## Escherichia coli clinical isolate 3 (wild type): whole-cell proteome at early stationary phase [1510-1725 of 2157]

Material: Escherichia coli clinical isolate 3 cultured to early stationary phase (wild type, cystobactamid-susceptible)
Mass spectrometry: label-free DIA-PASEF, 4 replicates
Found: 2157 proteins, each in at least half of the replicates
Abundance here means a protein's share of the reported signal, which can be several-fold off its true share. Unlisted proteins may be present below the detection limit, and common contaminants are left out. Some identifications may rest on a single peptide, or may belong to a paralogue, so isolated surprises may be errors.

| gene name | name | amount (ppm) |
| --- | --- | --- |
| trpE | Anthranilate synthase component 1 | 44 |
| fepA | Ferrienterobactin receptor | 44 |
| sodB | Superoxide dismutase [Fe] | 44 |
| proV | Glycine betaine/proline betaine transport system ATP-binding protein ProV | 43 |
| mglA | Galactose/methyl galactoside import ATP-binding protein MglA | 43 |
| yafD | UPF0294 protein YafD | 43 |
| tamB | Translocation and assembly module subunit TamB | 43 |
| dsdC | HTH-type transcriptional regulator DsdC | 43 |
| lacZ | Beta-galactosidase | 43 |
| insB2/insB3 | Insertion element IS1 2 protein InsB | 43 |
| tehA | Tellurite resistance protein TehA | 43 |
| cysD | Sulfate adenylyltransferase subunit 2 | 43 |
| ybjT | Putative NAD(P)-binding protein YbjT | 43 |
| ade | Adenine deaminase | 43 |
| rcnB | Nickel/cobalt homeostasis protein RcnB | 43 |
| clsB | Cardiolipin synthase B | 43 |
| ygbA | Uncharacterized protein YgbA | 43 |
| nirD | Nitrite reductase (NADH) small subunit | 43 |
| tyrB | Aromatic-amino-acid aminotransferase | 43 |
| fumD | Fumarase D | 43 |
| sseB | Protein SseB | 43 |
| sohB | Probable protease SohB | 42 |
| yehS | Uncharacterized protein YehS | 42 |
| mdaB | NADPH:quinone oxidoreductase MdaB | 42 |
| hofQ | DNA utilization protein HofQ | 42 |
| ccmE | Cytochrome c-type biogenesis protein CcmE | 42 |
| yecM | Protein YecM | 42 |
| hisI | Histidine biosynthesis bifunctional protein HisIE | 42 |
| garK | Glycerate 2-kinase | 42 |
| purN | Phosphoribosylglycinamide formyltransferase | 42 |
| yigL | Pyridoxal phosphate phosphatase YigL | 42 |
| yhcC | Protein YhcC | 41 |
| ssnA | Putative aminohydrolase SsnA | 41 |
| argE | Acetylornithine deacetylase | 41 |
| yccF | Inner membrane protein YccF | 41 |
| yfeC | Uncharacterized protein YfeC | 41 |
| panE | 2-dehydropantoate 2-reductase | 41 |
| sgrR | HTH-type transcriptional regulator SgrR | 41 |
| ygdI | Uncharacterized lipoprotein YgdI | 41 |
| btuB | Vitamin B12 transporter BtuB | 41 |
| amiB | N-acetylmuramoyl-L-alanine amidase AmiB | 41 |
| mepA | Penicillin-insensitive murein endopeptidase | 41 |
| yeiR | Zinc chaperone YeiR | 41 |
| pldB | Lysophospholipase L2 | 40 |
| nupG | Nucleoside permease NupG | 40 |
| livG | High-affinity branched-chain amino acid transport ATP-binding protein LivG | 40 |
| yfcL | Uncharacterized protein YfcL | 40 |
| yegR | Uncharacterized protein YegR | 40 |
| hemW | Heme chaperone HemW | 40 |
| ftsX | Cell division protein FtsX | 40 |
| yicN | Uncharacterized protein YicN | 40 |
| acpS | Holo-[acyl-carrier-protein] synthase | 40 |
| ftsQ | Cell division protein FtsQ | 40 |
| xseB | Exodeoxyribonuclease 7 small subunit | 40 |
| btsT | Pyruvate/proton symporter BtsT | 40 |
| narX | Nitrate/nitrite sensor protein NarX | 39 |
| yigZ | IMPACT family member YigZ | 39 |
| yphG | Uncharacterized protein YphG | 39 |
| pgrR | HTH-type transcriptional regulator PgrR | 39 |
| tdcB | L-threonine dehydratase catabolic TdcB | 39 |
| nuoK | NADH-quinone oxidoreductase subunit K | 39 |
| arnC | Undecaprenyl-phosphate 4-deoxy-4-formamido-L-arabinose transferase | 39 |
| cutC | PF03932 family protein CutC | 39 |
| ydcT | Uncharacterized ABC transporter ATP-binding protein YdcT | 39 |
| ygeY | Uncharacterized protein YgeY | 39 |
| cpxA | Sensor histidine kinase CpxA | 39 |
| dusA | tRNA-dihydrouridine(20/20a) synthase | 38 |
| hisB | Histidine biosynthesis bifunctional protein HisB | 38 |
| tsaC | Threonylcarbamoyl-AMP synthase | 38 |
| tsaE | tRNA threonylcarbamoyladenosine biosynthesis protein TsaE | 38 |
| dedD | Cell division protein DedD | 38 |
| iraP | Anti-adapter protein IraP | 38 |
| mlc | DNA-binding transcriptional repressor Mlc | 38 |
| mdlA | Multidrug resistance-like ATP-binding protein MdlA | 38 |
| nudJ | Phosphatase NudJ | 38 |
| leuB | 3-isopropylmalate dehydrogenase | 37 |
| nlpE | Lipoprotein NlpE | 37 |
| ruvC | Crossover junction endodeoxyribonuclease RuvC | 37 |
| glaR | HTH-type transcriptional repressor GlaR | 37 |
| cysC | Adenylyl-sulfate kinase | 37 |
| rdgB | dITP/XTP pyrophosphatase | 37 |
| dctR | HTH-type transcriptional regulator DctR | 37 |
| yecF | Uncharacterized protein YecF | 37 |
| tcyL | L-cystine transport system permease protein TcyL | 37 |
| rseA | Anti-sigma-E factor RseA | 37 |
| ycjV | Putative uncharacterized ABC transporter ATP-binding protein YcjV | 37 |
| ybhK | Putative gluconeogenesis factor | 37 |
| purK | N5-carboxyaminoimidazole ribonucleotide synthase | 37 |
| astD | N-succinylglutamate 5-semialdehyde dehydrogenase | 37 |
| lhr | Lhr helicase/uracil glycosylase | 37 |
| srlB | PTS system glucitol/sorbitol-specific EIIA component | 37 |
| ybiA | N-glycosidase YbiA | 37 |
| uxuR | Uxu operon transcriptional regulator | 36 |
| gluQ | Glutamyl-Q tRNA(Asp) synthetase | 36 |
| oppF | Oligopeptide transport ATP-binding protein OppF | 36 |
| lsrB | Autoinducer 2-binding protein LsrB | 36 |
| kdgK | 2-dehydro-3-deoxygluconokinase | 36 |
| purE | N5-carboxyaminoimidazole ribonucleotide mutase | 36 |
| ygaC | Uncharacterized protein YgaC | 36 |
| ykgO | Large ribosomal subunit protein bL36B | 36 |
| fic | Probable protein adenylyltransferase Fic | 36 |
| ypfH | Esterase YpfH | 36 |
| ygiM | Uncharacterized protein YgiM | 36 |
| yjiN | Uncharacterized protein YjiN | 36 |
| actP | Cation/acetate symporter ActP | 36 |
| hmp | Flavohemoprotein | 35 |
| ybaY | Uncharacterized lipoprotein YbaY | 35 |
| hcr | NADH oxidoreductase HCR | 35 |
| sbcD | Nuclease SbcCD subunit D | 35 |
| btuR | Corrinoid adenosyltransferase | 35 |
| fadA | 3-ketoacyl-CoA thiolase FadA | 35 |
| cspD | Cold shock-like protein CspD | 35 |
| argT | Lysine/arginine/ornithine-binding periplasmic protein | 35 |
| yaiW | Uncharacterized protein YaiW | 35 |
| wcaA | Putative colanic acid biosynthesis glycosyl transferase WcaA | 35 |
| betI | HTH-type transcriptional regulator BetI | 35 |
| cysM | Cysteine synthase B | 35 |
| yihD | Protein YihD | 35 |
| ykfG | UPF0758 protein YkfG | 35 |
| rseP | Regulator of sigma-E protease RseP | 35 |
| fabF | 3-oxoacyl-[acyl-carrier-protein] synthase 2 | 35 |
| secB | Protein-export protein SecB | 35 |
| mobA | Molybdenum cofactor guanylyltransferase | 34 |
| intD | Prophage integrase IntD | 34 |
| ydhS | Uncharacterized protein YdhS | 34 |
| fabY | Probable acyltransferase FabY | 34 |
| hisA | 1-(5-phosphoribosyl)-5-[(5-phosphoribosylamino)methylideneamino] imidazole-4-carboxamide isomerase | 34 |
| speG | Spermidine N(1)-acetyltransferase | 34 |
| ydcS | Bifunctional polyhydroxybutyrate synthase / ABC transporter periplasmic binding protein | 34 |
| ydeJ | Protein YdeJ | 34 |
| ulaR | HTH-type transcriptional regulator UlaR | 34 |
| cdh | CDP-diacylglycerol pyrophosphatase | 34 |
| pdxA | 4-hydroxythreonine-4-phosphate dehydrogenase | 34 |
| gudD | Glucarate dehydratase | 34 |
| treB | PTS system trehalose-specific EIIBC component | 34 |
| mltC | Membrane-bound lytic murein transglycosylase C | 34 |
| cydC | Glutathione/L-cysteine transport system ATP-binding/permease protein CydC | 34 |
| eutM | Bacterial microcompartment shell protein EutM | 34 |
| mngR | Mannosyl-D-glycerate transport/metabolism system repressor MngR | 34 |
| gcl | Glyoxylate carboligase | 33 |
| arnT | Undecaprenyl phosphate-alpha-4-amino-4-deoxy-L-arabinose arabinosyl transferase | 33 |
| yahF | Uncharacterized protein YahF | 33 |
| dapE | Succinyl-diaminopimelate desuccinylase | 33 |
| ubiB | Probable protein kinase UbiB | 33 |
| tmk | Thymidylate kinase | 33 |
| etk | Tyrosine-protein kinase etk | 33 |
| ygiQ | UPF0313 protein YgiQ | 33 |
| ulaD | 3-keto-L-gulonate-6-phosphate decarboxylase UlaD | 33 |
| pheP | Phenylalanine-specific permease | 33 |
| pxpA | 5-oxoprolinase subunit A | 33 |
| lnt | Apolipoprotein N-acyltransferase | 32 |
| dgcP | Diguanylate cyclase DgcP | 32 |
| cusS | Sensor histidine kinase CusS | 32 |
| priC | Replication restart protein PriC | 32 |
| argH | Argininosuccinate lyase | 32 |
| acpT | 4'-phosphopantetheinyl transferase AcpT | 32 |
| yfcJ | Uncharacterized MFS-type transporter YfcJ | 32 |
| mscM | Miniconductance mechanosensitive channel MscM | 32 |
| fadE | Acyl-coenzyme A dehydrogenase | 32 |
| yiaF | Uncharacterized protein YiaF | 32 |
| ybjX | Uncharacterized protein YbjX | 32 |
| ygjP | UTP pyrophosphatase | 32 |
| slyD | FKBP-type peptidyl-prolyl cis-trans isomerase SlyD | 32 |
| dcm | DNA-cytosine methyltransferase | 32 |
| prlF | Antitoxin PrlF | 31 |
| trpA | Tryptophan synthase alpha chain | 31 |
| diaA | DnaA initiator-associating protein DiaA | 31 |
| pdxY | Pyridoxal kinase PdxY | 31 |
| rbfA | 30S ribosome-binding factor | 31 |
| aaaT | L-amino acid N-acetyltransferase AaaT | 31 |
| torR | TorCAD operon transcriptional regulatory protein TorR | 31 |
| chbA | PTS system N,N'-diacetylchitobiose-specific EIIA component | 31 |
| yjdJ | Uncharacterized protein YjdJ | 31 |
| ycbB | Probable L,D-transpeptidase YcbB | 31 |
| ytfB | Cell division protein YtfB | 31 |
| wecF | TDP-N-acetylfucosamine:lipid II N-acetylfucosaminyltransferase | 30 |
| rlmN | Dual-specificity RNA methyltransferase RlmN | 30 |
| cdaR | Carbohydrate diacid regulator | 30 |
| lpxB | Lipid-A-disaccharide synthase | 30 |
| carA | Carbamoyl phosphate synthase small chain | 30 |
| yehZ | Glycine betaine-binding protein YehZ | 30 |
| pqqU | Pyrroloquinoline quinone transporter | 30 |
| rimO | Ribosomal protein uS12 methylthiotransferase RimO | 30 |
| hemD | Uroporphyrinogen-III synthase | 30 |
| cho | Excinuclease cho | 30 |
| yobA | Protein YobA | 30 |
| cusR | Transcriptional regulatory protein CusR | 30 |
| yaiI | UPF0178 protein YaiI | 30 |
| sapD | Putrescine export system ATP-binding protein SapD | 30 |
| yfjD | UPF0053 inner membrane protein YfjD | 29 |
| murF | UDP-N-acetylmuramoyl-tripeptide--D-alanyl-D-alanine ligase | 29 |
| fdhF | Formate dehydrogenase H | 29 |
| ygiS | Probable deoxycholate-binding periplasmic protein YgiS | 29 |
| yphE | Uncharacterized ABC transporter ATP-binding protein YphE | 29 |
| amiD | N-acetylmuramoyl-L-alanine amidase AmiD | 29 |
| sodC | Superoxide dismutase [Cu-Zn] | 29 |
| dcuA | C4-dicarboxylate transporter DcuA | 29 |
| serC | Phosphoserine aminotransferase | 29 |
| murQ | N-acetylmuramic acid 6-phosphate etherase | 28 |
| glxK | Glycerate 3-kinase | 28 |
| treF | Cytoplasmic trehalase | 28 |
| kduI | 4-deoxy-L-threo-5-hexosulose-uronate ketol-isomerase | 28 |
| ybdK | Putative glutamate--cysteine ligase 2 | 28 |
| malS | Periplasmic alpha-amylase | 28 |
| leuC | 3-isopropylmalate dehydratase large subunit | 28 |
| mraZ | Transcriptional regulator MraZ | 28 |
| ydhL | Uncharacterized protein YdhL | 28 |
| rmuC | DNA recombination protein RmuC | 27 |
| gpsA | Glycerol-3-phosphate dehydrogenase [NAD(P)+] | 27 |
| yihT | Sulfofructosephosphate aldolase | 27 |
| yihM | Uncharacterized protein YihM | 27 |
| ibpB | Small heat shock protein IbpB | 27 |
| caiD | Carnitinyl-CoA dehydratase | 27 |
| yqaB | Fructose-1-phosphate phosphatase YqaB | 27 |
| ftsL | Cell division protein FtsL | 27 |
| flk | Flagellar regulator flk | 27 |